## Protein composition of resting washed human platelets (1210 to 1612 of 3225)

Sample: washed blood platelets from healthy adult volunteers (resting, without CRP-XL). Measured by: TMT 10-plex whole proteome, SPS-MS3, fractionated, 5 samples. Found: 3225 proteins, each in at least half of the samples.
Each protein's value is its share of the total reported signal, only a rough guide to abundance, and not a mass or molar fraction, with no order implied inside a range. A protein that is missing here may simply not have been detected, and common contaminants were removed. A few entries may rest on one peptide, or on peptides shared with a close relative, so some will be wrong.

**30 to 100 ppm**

| gene | accession | description |
| --- | --- | --- |
| ABCD3 | P28288 | ATP-binding cassette sub-family D member 3 |
| ABCF1 | Q8NE71 | ATP-binding cassette sub-family F member 1 |
| ABLIM1 | O14639 | Actin-binding LIM protein 1 |
| ABLIM3 | O94929 | Actin-binding LIM protein 3 |
| ACAA1 | P09110 | 3-ketoacyl-CoA thiolase, peroxisomal |
| ACAD9 | Q9H845 | Complex I assembly factor ACAD9, mitochondrial |
| ACADSB | P45954 | Short/branched chain specific acyl-CoA dehydrogenase, mitochondrial |
| ACAT1 | P24752 | Acetyl-CoA acetyltransferase, mitochondrial |
| ACOT9 | Q9Y305 | Acyl-coenzyme A thioesterase 9, mitochondrial |
| ACSS1 | Q9NUB1 | Acetyl-coenzyme A synthetase 2-like, mitochondrial |
| ACTR10 | Q9NZ32 | Actin-related protein 10 |
| ADPRH | P54922 | ADP-ribosylhydrolase ARH1 |
| ADSS2 | P30520 | Adenylosuccinate synthetase isozyme 2 |
| AFAP1 | Q8N556 | Actin filament-associated protein 1 |
| AHCY | P23526 | Adenosylhomocysteinase |
| AHCYL2 | Q96HN2 | Adenosylhomocysteinase 3 |
| AHSA1 | O95433 | Activator of 90 kDa heat shock protein ATPase homolog 1 |
| AHSG | P02765 | Alpha-2-HS-glycoprotein |
| AIMP1 | Q12904 | Aminoacyl tRNA synthase complex-interacting multifunctional protein 1 |
| AIP | O00170 | AH receptor-interacting protein |
| ALDH9A1 | P49189 | 4-trimethylaminobutyraldehyde dehydrogenase |
| ALG5 | Q9Y673 | Dolichyl-phosphate beta-glucosyltransferase |
| ANKS1A | Q92625 | Ankyrin repeat and SAM domain-containing protein 1A |
| ANO10 | Q9NW15 | Anoctamin-10 |
| ANXA1 | P04083 | Annexin A1 |
| ANXA2 | P07355 | Annexin A2 |
| AP1S2 | P56377 | AP-1 complex subunit sigma-2 |
| AP2A2 | O94973 | AP-2 complex subunit alpha-2 |
| AP2S1 | P53680 | AP-2 complex subunit sigma |
| AP3M1 | Q9Y2T2 | AP-3 complex subunit mu-1 |
| AP3S1 | Q92572 | AP-3 complex subunit sigma-1 |
| APAF1 | O14727 | Apoptotic protease-activating factor 1 |
| APOBR | Q0VD83 | Apolipoprotein B receptor |
| APOC2 | P02655 | Apolipoprotein C-II |
| APOOL | Q6UXV4 | MICOS complex subunit MIC27 |
| ARFGAP2 | Q8N6H7 | ADP-ribosylation factor GTPase-activating protein 2 |
| ARHGAP25 | P42331 | Rho GTPase-activating protein 25 |
| ARHGAP4 | P98171 | Rho GTPase-activating protein 4 |
| ARHGEF1 | Q92888 | Rho guanine nucleotide exchange factor 1 |
| ARHGEF12 | Q9NZN5 | Rho guanine nucleotide exchange factor 12 |
| ARL8B | Q9NVJ2 | ADP-ribosylation factor-like protein 8B |
| ARMC8 | Q8IUR7 | Armadillo repeat-containing protein 8 |
| ARMT1 | Q9H993 | Damage-control phosphatase ARMT1 |
| ASPH | Q12797 | Aspartyl/asparaginyl beta-hydroxylase |
| ATAD3A | Q9NVI7 | ATPase family AAA domain-containing protein 3A |
| ATG7 | O95352 | Ubiquitin-like modifier-activating enzyme ATG7 |
| ATP1B3 | P54709 | Sodium/potassium-transporting ATPase subunit beta-3 |
| ATP5F1D | P30049 | ATP synthase F(1) complex subunit delta, mitochondrial |
| ATP5F1E | P56381 | ATP synthase F(1) complex subunit epsilon, mitochondrial |
| ATP6V0A1 | Q93050 | V-type proton ATPase 116 kDa subunit a 1 |
| ATP6V1D | Q9Y5K8 | V-type proton ATPase subunit D |
| ATXN10 | Q9UBB4 | Ataxin-10 |
| BAG6 | P46379 | Large proline-rich protein BAG6 |
| BAX | Q07812 | Apoptosis regulator BAX |
| BET1L | Q9NYM9 | BET1-like protein |
| BLMH | Q13867 | Bleomycin hydrolase |
| BOLA2 | Q9H3K6 | BolA-like protein 2 |
| BPNT1 | O95861 | 3'(2'),5'-bisphosphate nucleotidase 1 |
| BROX | Q5VW32 | BRO1 domain-containing protein BROX |
| BZW2 | Q9Y6E2 | eIF5-mimic protein 1 |
| C2CD5 | Q86YS7 | C2 domain-containing protein 5 |
| CALHM5 | Q8N5C1 | Calcium homeostasis modulator protein 5 |
| CAPN2 | P17655 | Calpain-2 catalytic subunit |
| CARMIL1 | Q5VZK9 | F-actin-uncapping protein LRRC16A |
| CAT | P04040 | Catalase |
| CBL | P22681 | E3 ubiquitin-protein ligase CBL |
| CCDC47 | Q96A33 | PAT complex subunit CCDC47 |
| CCDC6 | Q16204 | Coiled-coil domain-containing protein 6 |
| CCDC91 | Q7Z6B0 | Coiled-coil domain-containing protein 91 |
| CCN2 | P29279 | CCN family member 2 |
| CD151 | P48509 | CD151 antigen |
| CD40LG | P29965 | CD40 ligand |
| CD69 | Q07108 | Early activation antigen CD69 |
| CDIPT | O14735 | CDP-diacylglycerol--inositol 3-phosphatidyltransferase |
| CERS2 | Q96G23 | Ceramide synthase 2 |
| CHMP1A | Q9HD42 | Charged multivesicular body protein 1a |
| CHMP2B | Q9UQN3 | Charged multivesicular body protein 2b |
| CHUK | O15111 | Inhibitor of nuclear factor kappa-B kinase subunit alpha |
| CIAPIN1 | Q6FI81 | Anamorsin |
| CLDN5 | O00501 | Claudin-5 |
| COASY | Q13057 | Bifunctional coenzyme A synthase |
| COPS3 | Q9UNS2 | COP9 signalosome complex subunit 3 |
| COPS6 | Q7L5N1 | COP9 signalosome complex subunit 6 |
| COPS8 | Q99627 | COP9 signalosome complex subunit 8 |
| COX6B1 | P14854 | Cytochrome c oxidase subunit 6B1 |
| COX7A2L | O14548 | Cytochrome c oxidase subunit 7A2-like, mitochondrial |
| CP | P00450 | Ceruloplasmin |
| CPNE3 | O75131 | Copine-3 |
| CPT2 | P23786 | Carnitine O-palmitoyltransferase 2, mitochondrial |
| CRAT | P43155 | Carnitine O-acetyltransferase |
| CRYL1 | Q9Y2S2 | Lambda-crystallin homolog |
| CSNK2A1 | P68400 | Casein kinase II subunit alpha |
| CTNND1 | O60716 | Catenin delta-1 |
| CTSW | P56202 | Cathepsin W |
| CUL1 | Q13616 | Cullin-1 |
| CYBC1 | Q9BQA9 | Cytochrome b-245 chaperone 1 |
| DAD1 | P61803 | Dolichyl-diphosphooligosaccharide--protein glycosyltransferase subunit DAD1 |
| DBT | P11182 | Lipoamide acyltransferase component of branched-chain alpha-keto acid dehydrogenase complex, mitochondrial |
| DCAKD | Q8WVC6 | Dephospho-CoA kinase domain-containing protein |
| DCTN4 | Q9UJW0 | Dynactin subunit 4 |
| DCXR | Q7Z4W1 | L-xylulose reductase |
| DENND2C | Q68D51 | DENN domain-containing protein 2C |
| DENR | O43583 | Density-regulated protein |
| DGKA | P23743 | Diacylglycerol kinase alpha |
| DHRS7B | Q6IAN0 | Dehydrogenase/reductase SDR family member 7B |
| DMAC2L | Q99766 | ATP synthase subunit s, mitochondrial |
| DNAJB1 | P25685 | DnaJ homolog subfamily B member 1 |
| DNAJC13 | O75165 | DnaJ homolog subfamily C member 13 |
| DNAJC7 | Q99615 | DnaJ homolog subfamily C member 7 |
| DPP3 | Q9NY33 | Dipeptidyl peptidase 3 |
| DPP9 | Q86TI2 | Dipeptidyl peptidase 9 |
| DSCAM | O60469 | Cell adhesion molecule DSCAM |
| EEA1 | Q15075 | Early endosome antigen 1 |
| EFL1 | Q7Z2Z2 | Elongation factor-like GTPase 1 |
| EHBP1L1 | Q8N3D4 | EH domain-binding protein 1-like protein 1 |
| EIF1AY | O14602 | Eukaryotic translation initiation factor 1A, Y-chromosomal |
| EIF2A | Q9BY44 | Eukaryotic translation initiation factor 2A |
| EIF2AK2 | P19525 | Interferon-induced, double-stranded RNA-activated protein kinase |
| EIF2B3 | Q9NR50 | Translation initiation factor eIF2B subunit gamma |
| EIF3B | P55884 | Eukaryotic translation initiation factor 3 subunit B |
| EIF3C | Q99613 | Eukaryotic translation initiation factor 3 subunit C |
| EIF3D | O15371 | Eukaryotic translation initiation factor 3 subunit D |
| EIF3G | O75821 | Eukaryotic translation initiation factor 3 subunit G |
| EIF3H | O15372 | Eukaryotic translation initiation factor 3 subunit H |
| EIF3K | Q9UBQ5 | Eukaryotic translation initiation factor 3 subunit K |
| EIF4E | P06730 | Eukaryotic translation initiation factor 4E |
| EIF5 | P55010 | Eukaryotic translation initiation factor 5 |
| EIF5B | O60841 | Eukaryotic translation initiation factor 5B |
| ELOVL7 | A1L3X0 | Very long chain fatty acid elongase 7 |
| EMC2 | Q15006 | ER membrane protein complex subunit 2 |
| ENDOD1 | O94919 | Endonuclease domain-containing 1 protein |
| EPB41L3 | Q9Y2J2 | Band 4.1-like protein 3 |
| EPN1 | Q9Y6I3 | Epsin-1 |
| ERLIN1 | O75477 | Erlin-1 |
| EXOC5 | O00471 | Exocyst complex component 5 |
| FAF2 | Q96CS3 | FAS-associated factor 2 |
| FAM177A1 | Q8N128 | Protein FAM177A1 |
| FAM3C | Q92520 | Protein FAM3C |
| FER | P16591 | Tyrosine-protein kinase Fer |
| FES | P07332 | Tyrosine-protein kinase Fes/Fps |
| FGD4 | Q96M96 | FYVE, RhoGEF and PH domain-containing protein 4 |
| FIS1 | Q9Y3D6 | Mitochondrial fission 1 protein |
| FKBP8 | Q14318 | Peptidyl-prolyl cis-trans isomerase FKBP8 |
| FRYL | O94915 | Protein furry homolog-like |
| GAK | O14976 | Cyclin-G-associated kinase |
| GALK1 | P51570 | Galactokinase |
| GAPVD1 | Q14C86 | GTPase-activating protein and VPS9 domain-containing protein 1 |
| GAS2L1 | Q99501 | GAS2-like protein 1 |
| GMPPA | Q96IJ6 | Mannose-1-phosphate guanylyltransferase regulatory subunit alpha |
| GMPS | P49915 | GMP synthase [glutamine-hydrolyzing] |
| GNB1 | P62873 | Guanine nucleotide-binding protein G(I)/G(S)/G(T) subunit beta-1 |
| GNG10 | P50151 | Guanine nucleotide-binding protein G(I)/G(S)/G(O) subunit gamma-10 |
| GOLGB1 | Q14789 | Golgin subfamily B member 1 |
| GORASP2 | Q9H8Y8 | Golgi reassembly-stacking protein 2 |
| GPD1L | Q8N335 | Glycerol-3-phosphate dehydrogenase 1-like protein |
| GPX4 | P36969 | Phospholipid hydroperoxide glutathione peroxidase GPX4 |
| GSDMD | P57764 | Gasdermin-D |
| GSK3A | P49840 | Glycogen synthase kinase-3 alpha |
| GSTM3 | P21266 | Glutathione S-transferase Mu 3 |
| HACD4 | Q5VWC8 | Very-long-chain (3R)-3-hydroxyacyl-CoA dehydratase 4 |
| HDAC6 | Q9UBN7 | Protein deacetylase HDAC6 |
| HDGF | P51858 | Hepatoma-derived growth factor |
| HDHD2 | Q9H0R4 | Haloacid dehalogenase-like hydrolase domain-containing protein 2 |
| HERC4 | Q5GLZ8 | Probable E3 ubiquitin-protein ligase HERC4 |
| HINT1 | P49773 | Adenosine 5'-monophosphoramidase HINT1 |
| HLA-H | P01893 | Putative HLA class I histocompatibility antigen, alpha chain H |
| HM13 | Q8TCT9 | Signal peptide peptidase |
| HPSE2 | Q8WWQ2 | Inactive heparanase-2 |
| HSPE1 | P61604 | 10 kDa heat shock protein, mitochondrial |
| HTATIP2 | Q9BUP3 | Protein HTATIP2 |
| HYCC1 | Q9BYI3 | Hyccin |
| IARS2 | Q9NSE4 | Isoleucine--tRNA ligase, mitochondrial |
| IGBP1 | P78318 | Immunoglobulin-binding protein 1 |
| IGLL5 | B9A064 | Immunoglobulin lambda-like polypeptide 5 |
| IKBKB | O14920 | Inhibitor of nuclear factor kappa-B kinase subunit beta |
| IKBKG | Q9Y6K9 | NF-kappa-B essential modulator |
| IMPA1 | P29218 | Inositol monophosphatase 1 |
| IRAK4 | Q9NWZ3 | Interleukin-1 receptor-associated kinase 4 |
| ISOC1 | Q96CN7 | Isochorismatase domain-containing protein 1 |
| ITGB5 | P18084 | Integrin beta-5 |
| ITIH4 | Q14624 | Inter-alpha-trypsin inhibitor heavy chain H4 |
| ITPKB | P27987 | Inositol-trisphosphate 3-kinase B |
| JAK3 | P52333 | Tyrosine-protein kinase JAK3 |
| JPT2 | Q9H910 | Jupiter microtubule associated homolog 2 |
| KARS1 | Q15046 | Lysine--tRNA ligase |
| KGD4 | P82909 | Alpha-ketoglutarate dehydrogenase component 4 |
| KPNA3 | O00505 | Importin subunit alpha-4 |
| KSR1 | Q8IVT5 | Kinase suppressor of Ras 1 |
| LAMA4 | Q16363 | Laminin subunit alpha-4 |
| LAMTOR2 | Q9Y2Q5 | Ragulator complex protein LAMTOR2 |
| LAMTOR5 | O43504 | Ragulator complex protein LAMTOR5 |
| LANCL2 | Q9NS86 | LanC-like protein 2 |
| LARS1 | Q9P2J5 | Leucine--tRNA ligase, cytoplasmic |
| LAT | O43561 | Linker for activation of T-cells family member 1 |
| LMNA | P02545 | Prelamin-A/C |
| LNPEP | Q9UIQ6 | Leucyl-cystinyl aminopeptidase |
| LOXL3 | P58215 | Lysyl oxidase homolog 3 |
| LPCAT3 | Q6P1A2 | Lysophospholipid acyltransferase 5 |
| LRRC57 | Q8N9N7 | Leucine-rich repeat-containing protein 57 |
| LRRC8D | Q7L1W4 | Volume-regulated anion channel subunit LRRC8D |
| LTA4H | P09960 | Leukotriene A-4 hydrolase |
| M6PR | P20645 | Cation-dependent mannose-6-phosphate receptor |
| MAP1S | Q66K74 | Microtubule-associated protein 1S |
| MAP2K1 | Q02750 | Dual specificity mitogen-activated protein kinase kinase 1 |
| MAP2K3 | P46734 | Dual specificity mitogen-activated protein kinase kinase 3 |
| MAP2K4 | P45985 | Dual specificity mitogen-activated protein kinase kinase 4 |
| MAP3K7 | O43318 | Mitogen-activated protein kinase kinase kinase 7 |
| MAP4K2 | Q12851 | Mitogen-activated protein kinase kinase kinase kinase 2 |
| MBOAT2 | Q6ZWT7 | Membrane-bound glycerophospholipid O-acyltransferase 2 |
| MCTS1 | Q9ULC4 | Malignant T-cell-amplified sequence 1 |
| MEMO1 | Q9Y316 | Protein MEMO1 |
| METAP1 | P53582 | Methionine aminopeptidase 1 |
| MFN2 | O95140 | Mitofusin-2 |
| MFSD2B | A6NFX1 | Sphingosine-1-phosphate transporter MFSD2B |
| MICU2 | Q8IYU8 | Calcium uptake protein 2, mitochondrial |
| MINK1 | Q8N4C8 | Misshapen-like kinase 1 |
| MOB3C | Q70IA8 | MOB kinase activator 3C |
| MPI | P34949 | Mannose-6-phosphate isomerase |
| MPL | P40238 | Thrombopoietin receptor |
| MSRA | Q9UJ68 | Mitochondrial peptide methionine sulfoxide reductase |
| MTHFR | P42898 | Methylenetetrahydrofolate reductase (NADPH) |
| MTM1 | Q13496 | Myotubularin |
| MYCBP2 | O75592 | E3 ubiquitin-protein ligase MYCBP2 |
| MYCT1 | Q8N699 | Myc target protein 1 |
| MYDGF | Q969H8 | Myeloid-derived growth factor |
| MYH10 | P35580 | Myosin-10 |
| NAA15 | Q9BXJ9 | N-alpha-acetyltransferase 15, NatA auxiliary subunit |
| NAGK | Q9UJ70 | N-acetyl-D-glucosamine kinase |
| NDUFA13 | Q9P0J0 | NADH dehydrogenase [ubiquinone] 1 alpha subcomplex subunit 13 |
| NDUFA2 | O43678 | NADH dehydrogenase [ubiquinone] 1 alpha subcomplex subunit 2 |
| NDUFB10 | O96000 | NADH dehydrogenase [ubiquinone] 1 beta subcomplex subunit 10 |
| NDUFB11 | Q9NX14 | NADH dehydrogenase [ubiquinone] 1 beta subcomplex subunit 11, mitochondrial |
| NDUFB4 | O95168 | NADH dehydrogenase [ubiquinone] 1 beta subcomplex subunit 4 |
| NDUFB6 | O95139 | NADH dehydrogenase [ubiquinone] 1 beta subcomplex subunit 6 |
| NDUFB7 | P17568 | NADH dehydrogenase [ubiquinone] 1 beta subcomplex subunit 7 |
| NDUFS2 | O75306 | NADH dehydrogenase [ubiquinone] iron-sulfur protein 2, mitochondrial |
| NEDD8 | Q15843 | Ubiquitin-like protein NEDD8 |
| NEK7 | Q8TDX7 | Serine/threonine-protein kinase Nek7 |
| NFKB1 | P19838 | Nuclear factor NF-kappa-B p105 subunit |
| NIBAN1 | Q9BZQ8 | Protein Niban 1 |
| NIPSNAP2 | O75323 | Protein NipSnap homolog 2 |
| NIT2 | Q9NQR4 | Omega-amidase NIT2 |
| NME1 | P15531 | Nucleoside diphosphate kinase A |
| NMI | Q13287 | N-myc-interactor |
| NRDC | O43847 | Nardilysin |
| NRGN | Q92686 | Neurogranin |
| NT5C | Q8TCD5 | 5'(3')-deoxyribonucleotidase, cytosolic type |
| OCIAD1 | Q9NX40 | OCIA domain-containing protein 1 |
| OPHN1 | O60890 | Oligophrenin-1 |
| OSBP | P22059 | Oxysterol-binding protein 1 |
| OXSR1 | O95747 | Serine/threonine-protein kinase OSR1 |
| PAFAH1B2 | P68402 | Platelet-activating factor acetylhydrolase IB subunit alpha2 |
| PANK4 | Q9NVE7 | 4'-phosphopantetheine phosphatase |
| PCCA | P05165 | Propionyl-CoA carboxylase alpha chain, mitochondrial |
| PCCB | P05166 | Propionyl-CoA carboxylase beta chain, mitochondrial |
| PCNP | Q8WW12 | PEST proteolytic signal-containing nuclear protein |
| PCYT2 | Q99447 | Ethanolamine-phosphate cytidylyltransferase |
| PDXDC1 | Q6P996 | Pyridoxal-dependent decarboxylase domain-containing protein 1 |
| PEAR1 | Q5VY43 | Platelet endothelial aggregation receptor 1 |
| PF4V1 | P10720 | Platelet factor 4 variant |
| PFAS | O15067 | Phosphoribosylformylglycinamidine synthase |
| PFDN4 | Q9NQP4 | Prefoldin subunit 4 |
| PFDN6 | O15212 | Prefoldin subunit 6 |
| PFKM | P08237 | ATP-dependent 6-phosphofructokinase, muscle type |
| PIK3R1 | P27986 | Phosphatidylinositol 3-kinase regulatory subunit alpha |
| PITPNB | P48739 | Phosphatidylinositol transfer protein beta isoform |
| PITPNM2 | Q9BZ72 | Membrane-associated phosphatidylinositol transfer protein 2 |
| PLCB3 | Q01970 | 1-phosphatidylinositol 4,5-bisphosphate phosphodiesterase beta-3 |
| PLEKHF2 | Q9H8W4 | Pleckstrin homology domain-containing family F member 2 |
| PLEKHO1 | Q53GL0 | Pleckstrin homology domain-containing family O member 1 |
| PLPBP | O94903 | Pyridoxal phosphate homeostasis protein |
| PLS3 | P13797 | Plastin-3 |
| PLXDC2 | Q6UX71 | Plexin domain-containing protein 2 |
| PON1 | P27169 | Serum paraoxonase/arylesterase 1 |
| PPA2 | Q9H2U2 | Inorganic pyrophosphatase 2, mitochondrial |
| PPIL1 | Q9Y3C6 | Peptidyl-prolyl cis-trans isomerase-like 1 |
| PPM1B | O75688 | Protein phosphatase 1B |
| PPME1 | Q9Y570 | Protein phosphatase methylesterase 1 |
| PPP1CB | P62140 | Serine/threonine-protein phosphatase PP1-beta catalytic subunit |
| PPP1R12C | Q9BZL4 | Protein phosphatase 1 regulatory subunit 12C |
| PPP1R2 | P41236 | Protein phosphatase inhibitor 2 |
| PPP3R1 | P63098 | Calcineurin subunit B type 1 |
| PPP5C | P53041 | Serine/threonine-protein phosphatase 5 |
| PPP6R1 | Q9UPN7 | Serine/threonine-protein phosphatase 6 regulatory subunit 1 |
| PREB | Q9HCU5 | Guanine nucleotide-exchange factor SEC12 |
| PRMT1 | Q99873 | Protein arginine N-methyltransferase 1 |
| PROSER2 | Q86WR7 | Proline and serine-rich protein 2 |
| PRPSAP2 | O60256 | Phosphoribosyl pyrophosphate synthase-associated protein 2 |
| PRXL2B | Q8TBF2 | Prostamide/prostaglandin F synthase |
| PSMA2 | P25787 | Proteasome subunit alpha type-2 |
| PSMB1 | P20618 | Proteasome subunit beta type-1 |
| PSMB6 | P28072 | Proteasome subunit beta type-6 |
| PSMD5 | Q16401 | 26S proteasome non-ATPase regulatory subunit 5 |
| PSMD8 | P48556 | 26S proteasome non-ATPase regulatory subunit 8 |
| PTGES3 | Q15185 | Prostaglandin E synthase 3 |
| PTPN23 | Q9H3S7 | Tyrosine-protein phosphatase non-receptor type 23 |
| PTPRA | P18433 | Receptor-type tyrosine-protein phosphatase alpha |
| PTPRC | P08575 | Receptor-type tyrosine-protein phosphatase C |
| PTRHD1 | Q6GMV3 | Putative peptidyl-tRNA hydrolase PTRHD1 |
| RAB11B | Q15907 | Ras-related protein Rab-11B |
| RAB35 | Q15286 | Ras-related protein Rab-35 |
| RAB5A | P20339 | Ras-related protein Rab-5A |
| RABEP1 | Q15276 | Rab GTPase-binding effector protein 1 |
| RABGGTA | Q92696 | Geranylgeranyl transferase type-2 subunit alpha |
| RER1 | O15258 | Protein RER1 |
| RGS19 | P49795 | Regulator of G-protein signaling 19 |
| RHOG | P84095 | Rho-related GTP-binding protein RhoG |
| RILPL2 | Q969X0 | RILP-like protein 2 |
| RIN3 | Q8TB24 | Ras and Rab interactor 3 |
| RTCA | O00442 | RNA 3'-terminal phosphate cyclase |
| RWDD1 | Q9H446 | RWD domain-containing protein 1 |
| S100A9 | P06702 | Protein S100-A9 |
| SAV1 | Q9H4B6 | Protein salvador homolog 1 |
| SCARF1 | Q14162 | Scavenger receptor class F member 1 |
| SCPEP1 | Q9HB40 | Retinoid-inducible serine carboxypeptidase |
| SCRN1 | Q12765 | Secernin-1 |
| SCYL1 | Q96KG9 | N-terminal kinase-like protein |
| SDC4 | P31431 | Syndecan-4 |
| SDHB | P21912 | Succinate dehydrogenase [ubiquinone] iron-sulfur subunit, mitochondrial |
| SEC23IP | Q9Y6Y8 | SEC23-interacting protein |
| SFXN1 | Q9H9B4 | Sideroflexin-1 |
| SH3BGRL2 | Q9UJC5 | SH3 domain-binding glutamic acid-rich-like protein 2 |
| SH3PXD2A | Q5TCZ1 | SH3 and PX domain-containing protein 2A |
| SHOC2 | Q9UQ13 | Leucine-rich repeat protein SHOC-2 |
| SLA | Q13239 | Src-like-adapter |
| SLC25A20 | O43772 | Mitochondrial carnitine/acylcarnitine carrier protein |
| SLC25A24 | Q6NUK1 | Mitochondrial adenyl nucleotide antiporter SLC25A24 |
| SLC35D1 | Q9NTN3 | Nucleotide sugar transporter SLC35D1 |
| SLC9A1 | P19634 | Sodium/hydrogen exchanger 1 |
| SLFN14 | P0C7P3 | Protein SLFN14 |
| SMAP2 | Q8WU79 | Stromal membrane-associated protein 2 |
| SMDT1 | Q9H4I9 | Essential MCU regulator, mitochondrial |
| SNX3 | O60493 | Sorting nexin-3 |
| SNX30 | Q5VWJ9 | Sorting nexin-30 |
| SNX5 | Q9Y5X3 | Sorting nexin-5 |
| SPCS3 | P61009 | Signal peptidase complex subunit 3 |
| SRPRB | Q9Y5M8 | Signal recognition particle receptor subunit beta |
| SSBP1 | Q04837 | Single-stranded DNA-binding protein, mitochondrial |
| SSR4 | P51571 | Translocon-associated protein subunit delta |
| STAM | Q92783 | Signal transducing adapter molecule 1 |
| STAMBP | O95630 | STAM-binding protein |
| STAT6 | P42226 | Signal transducer and activator of transcription 6 |
| STK3 | Q13188 | Serine/threonine-protein kinase 3 |
| STK39 | Q9UEW8 | STE20/SPS1-related proline-alanine-rich protein kinase |
| STRN3 | Q13033 | Striatin-3 |
| STX12 | Q86Y82 | Syntaxin-12 |
| STXBP1 | P61764 | Syntaxin-binding protein 1 |
| SUCLG1 | P53597 | Succinate--CoA ligase [ADP/GDP-forming] subunit alpha, mitochondrial |
| SUMO2 | P61956 | Small ubiquitin-related modifier 2 |
| SYNE2 | Q8WXH0 | Nesprin-2 |
| TAB1 | Q15750 | TGF-beta-activated kinase 1 and MAP3K7-binding protein 1 |
| TACC3 | Q9Y6A5 | Transforming acidic coiled-coil-containing protein 3 |
| TANGO2 | Q6ICL3 | Transport and Golgi organization protein 2 homolog |
| TARDBP | Q13148 | TAR DNA-binding protein 43 |
| TBC1D23 | Q9NUY8 | TBC1 domain family member 23 |
| TBC1D5 | Q92609 | TBC1 domain family member 5 |
| TBC1D9B | Q66K14 | TBC1 domain family member 9B |
| TBCD | Q9BTW9 | Tubulin-specific chaperone D |
| TBCE | Q15813 | Tubulin-specific chaperone E |
| TBK1 | Q9UHD2 | Serine/threonine-protein kinase TBK1 |
| TFCP2 | Q12800 | Alpha-globin transcription factor CP2 |
| TFG | Q92734 | Protein TFG |
| TGOLN2 | O43493 | Trans-Golgi network integral membrane protein 2 |
| TIMM44 | O43615 | Mitochondrial import inner membrane translocase subunit TIM44 |
| TM9SF3 | Q9HD45 | Transmembrane 9 superfamily member 3 |
| TM9SF4 | Q92544 | Transmembrane 9 superfamily member 4 |
| TMEM165 | Q9HC07 | Putative divalent cation/proton antiporter TMEM165 |
| TMEM30A | Q9NV96 | Cell cycle control protein 50A |
| TNPO1 | Q92973 | Transportin-1 |
| TNPO3 | Q9Y5L0 | Transportin-3 |
| TOLLIP | Q9H0E2 | Toll-interacting protein |
| TRAPPC9 | Q96Q05 | Trafficking protein particle complex subunit 9 |
| TRIM21 | P19474 | E3 ubiquitin-protein ligase TRIM21 |
| TRIM25 | Q14258 | E3 ubiquitin/ISG15 ligase TRIM25 |
| TRPC6 | Q9Y210 | Short transient receptor potential channel 6 |
| TRRAP | Q9Y4A5 | Transformation/transcription domain-associated protein |
| TSPAN14 | Q8NG11 | Tetraspanin-14 |
| TSPO | P30536 | Translocator protein |
| TTC1 | Q99614 | Tetratricopeptide repeat protein 1 |
| TTYH3 | Q9C0H2 | Protein tweety homolog 3 |
| TUBB6 | Q9BUF5 | Tubulin beta-6 chain |
| TUBG1 | P23258 | Tubulin gamma-1 chain |
| UBE2J1 | Q9Y385 | Ubiquitin-conjugating enzyme E2 J1 |
| UBE2V2 | Q15819 | Ubiquitin-conjugating enzyme E2 variant 2 |
| UBE3C | Q15386 | Ubiquitin-protein ligase E3C |
| UBXN4 | Q92575 | UBX domain-containing protein 4 |
| UMPS | P11172 | Uridine 5'-monophosphate synthase |
| USP15 | Q9Y4E8 | Ubiquitin carboxyl-terminal hydrolase 15 |
| UXS1 | Q8NBZ7 | UDP-glucuronic acid decarboxylase 1 |
| VAMP8 | Q9BV40 | Vesicle-associated membrane protein 8 |
| VAV3 | Q9UKW4 | Guanine nucleotide exchange factor VAV3 |
| VBP1 | P61758 | Prefoldin subunit 3 |
| VIPAS39 | Q9H9C1 | Spermatogenesis-defective protein 39 homolog |
| VPS16 | Q9H269 | Vacuolar protein sorting-associated protein 16 homolog |
| VPS26B | Q4G0F5 | Vacuolar protein sorting-associated protein 26B |
| VPS37B | Q9H9H4 | Vacuolar protein sorting-associated protein 37B |
| VPS45 | Q9NRW7 | Vacuolar protein sorting-associated protein 45 |
| VTA1 | Q9NP79 | Vacuolar protein sorting-associated protein VTA1 homolog |
| VTI1B | Q9UEU0 | Vesicle transport through interaction with t-SNAREs homolog 1B |
| VWA5A | O00534 | von Willebrand factor A domain-containing protein 5A |
| WASF3 | Q9UPY6 | Actin-binding protein WASF3 |
| WDR11 | Q9BZH6 | WD repeat-containing protein 11 |
| XYLT2 | Q9H1B5 | Xylosyltransferase 2 |